Title: Saccharomyces cerevisiae YOR283W Broad-specificity phosphatase YOR283W

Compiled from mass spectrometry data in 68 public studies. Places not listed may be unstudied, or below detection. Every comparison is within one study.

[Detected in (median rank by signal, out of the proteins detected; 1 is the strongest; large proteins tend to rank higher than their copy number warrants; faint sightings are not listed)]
* cultured cells [#1200 of 3300 (65 studies, middle half 920 to 1500)]

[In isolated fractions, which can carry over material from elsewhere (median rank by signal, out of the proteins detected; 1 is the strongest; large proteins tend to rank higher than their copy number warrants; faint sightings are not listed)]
* cultured cells, soluble fraction [#690 of 2700 (1 study)]
* cultured cells, crude membranes [#1000 of 3500 (1 study)]

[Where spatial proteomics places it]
* cytosol [yeast cells]

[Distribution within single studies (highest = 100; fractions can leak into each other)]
* fractions of cultured cells: whole 100, crude membranes 76, carbonate-washed membranes 31, ER membranes, Rtn1 immunoisolation 19

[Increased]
* nitrogen limitation (C/N 30) vs carbon limitation, in Saccharomyces cerevisiae chemostat cultures at dilution rate 0.2 per hour: 2.2× (n=2)
* nitrogen limitation (C/N 50) vs carbon limitation, in Saccharomyces cerevisiae chemostat cultures at dilution rate 0.2 per hour: 3.7× (n=2)
* nitrogen limitation (C/N 115) vs carbon limitation, in Saccharomyces cerevisiae chemostat cultures at dilution rate 0.2 per hour: 3.8× (n=2)
* Hsf1 depletion with Msn2/Msn4 deletion vs wild type, at 37 °C for 60 min, in Saccharomyces cerevisiae cells: 3× (n=3)
* 30 min recovery vs YPE growth, wild type, in Saccharomyces cerevisiae cells: 1.8× (n=3)
* 2 h recovery vs YPE growth, wild type, in Saccharomyces cerevisiae cells: 2.2× (n=3)
* desiccated and rehydrated soluble fraction vs total lysate, in clarified lysate of Saccharomyces cerevisiae BY4742 cells from log-phase culture: 2.3× (n=3)
* gid9 deletion vs wild type, both on ethanol, in Saccharomyces cerevisiae cells: 2× (n=4)

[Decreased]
* tunicamycin (4 h) vs untreated, in wild-type Saccharomyces cerevisiae cells grown in SCD medium: 1.6× (n=4)
* 42 °C for 60 min vs 25 °C, wild type, in Saccharomyces cerevisiae cells: 7.3× (n=3)
* 37 °C for 60 min vs 25 °C, wild type, in Saccharomyces cerevisiae cells: 2.8× (n=3)
* ethanol vs glucose as carbon source, wild type, in Saccharomyces cerevisiae cells: 2.2× (n=4)
* oleate vs glucose as carbon source, in whole cells of Saccharomyces cerevisiae strain BY4741: 2.9× (n=4)
* prior heat shock vs no heat shock, 20 h glucose starvation, in haploid Saccharomyces cerevisiae cells grown in SCD medium: 1.9× (n=4)

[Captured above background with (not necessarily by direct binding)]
* HA-PUB1 mutant N pull-down vs background control pull-down, in anti-HA pull-downs from Saccharomyces cerevisiae cell lysates: 2.5× (n=5)